**Rhodanese/Cell cycle control phosphatase superfamily protein (At3g59780), Arabidopsis thaliana**

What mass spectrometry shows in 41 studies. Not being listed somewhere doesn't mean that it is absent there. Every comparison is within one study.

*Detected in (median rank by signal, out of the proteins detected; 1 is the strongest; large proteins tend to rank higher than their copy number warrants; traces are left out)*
• leaf epidermis (Arabidopsis thaliana with Fusarium graminearum) — no. 300 of 3600 (1 study)
• leaf epidermis — no. 480 of 3700 (1 study)
• leaf — no. 630 of 2600 (8 studies, middle half 350 to 730)
• shoot — no. 1100 of 4800 (4 studies, 650 to 1700)
• rosette — no. 960 of 3800 (3 studies, 600 to 1900)
• seedling (Arabidopsis thaliana with Actinacidiphila bryophytorum) — no. 900 of 2400 (1 study)
• seedling (Arabidopsis thaliana with Actinacidiphila cocklensis) — no. 940 of 2400 (1 study)
• whole plant — no. 1400 of 4500 (4 studies, 670 to 2600)
• seedling — no. 1600 of 4500 (12 studies, middle half 890 to 1800)
• seed — no. 3900 of 7800 (1 study)

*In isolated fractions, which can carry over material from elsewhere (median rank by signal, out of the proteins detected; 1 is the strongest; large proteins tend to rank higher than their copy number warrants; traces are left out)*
• leaf, thylakoid BN-PAGE band 1 — no. 35 of 460 (1 study)
• leaf, thylakoid BN-PAGE band 2 — no. 35 of 440 (1 study)
• leaf, thylakoid BN-PAGE band 3 — no. 51 of 380 (1 study)
• shoot, thylakoids — no. 180 of 2600 (1 study)
• leaf, thylakoid membranes — no. 140 of 1100 (3 studies, 92 to 180)
• leaf, membranes — no. 310 of 1500 (1 study)

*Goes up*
• whole seedlings of Arabidopsis thaliana Col-0 grown 3 days in the dark | 24 h white light vs 0 h (etiolated) | 2.3-fold (n=3)
• whole seedlings of Arabidopsis thaliana Col-0 grown 3 days in the dark | 48 h white light vs 0 h (etiolated) | 4.3-fold (n=3)
• whole seedlings of Arabidopsis thaliana Col-0 grown 3 days in the dark | 72 h white light vs 0 h (etiolated) | 5.6-fold (n=3)
• whole seedlings of Arabidopsis thaliana Col-0 grown 3 days in the dark | 96 h white light vs 0 h (etiolated) | 6.4-fold (n=3)
• Arabidopsis thaliana cell suspension cultures | light-grown vs dark-grown | quantified only in light (n=4)

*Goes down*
• rosette leaves of hydroponically grown Arabidopsis thaliana Col-0 plants | iron deficiency vs control | 1.9-fold (n=4)
• seedlings of Arabidopsis thaliana Col-0 | gun1-101 clpc1 double mutant (20 days) vs wild type (11 days) | 1.9-fold (n=3)
• seedlings of Arabidopsis thaliana Col-0 | 150 mM NaCl for 2 days vs untreated, in Col-0 | 2.5-fold (n=3)
• whole Arabidopsis thaliana plants | var1-1 mutant vs wild type, under cold stress at 12 °C | quantified only in WT cold (n=3)
• shoots of 14-day-old Arabidopsis thaliana seedlings grown on MS Gelzan plates | proUBQ10::sfGFP-MfnG (OMY-producing) vs wild type | 1.6-fold (n=3)
• Arabidopsis thaliana Col-0 plants | nitrogen starvation vs control with nitrogen | 17-fold (n=4)
• Arabidopsis thaliana plants | nitrogen starvation vs control with nitrogen, in atg8 nine-gene mutant | quantified only in atg8 control (n=4)

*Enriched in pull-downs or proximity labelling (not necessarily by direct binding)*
• anti-GFP pull-downs from three-week-old Arabidopsis thaliana plants | SWP73B-YFP pull-down vs YFP-only control | 6.5-fold (n=6)
• anti-GFP pull-downs from three-week-old Arabidopsis thaliana plants | SWP73A-YFP pull-down vs YFP-only control | 3.5-fold (n=6)
• anti-GFP pull-downs from three-week-old Arabidopsis thaliana plants | SWI3D-YFP pull-down vs YFP-only control | 6.7-fold (n=3)
• anti-GFP pull-downs from three-week-old Arabidopsis thaliana plants | BSH-YFP pull-down vs YFP-only control | 2.8-fold (n=4)
• streptavidin pull-downs of biotinylated proteins from Arabidopsis thaliana seedlings | Turbo-FMT pull-down vs Turbo-YFP pull-down | quantified only in Turbo-FMT (n=3)